## PC O-39:6

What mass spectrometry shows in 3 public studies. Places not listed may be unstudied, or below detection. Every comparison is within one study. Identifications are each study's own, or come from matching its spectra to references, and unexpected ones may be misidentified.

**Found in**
- blood plasma (Mus musculus)	1 study
- lung (Mus musculus)	1 study

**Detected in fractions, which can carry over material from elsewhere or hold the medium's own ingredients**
- skeletal muscle, mitochondria (Mus musculus)	1 study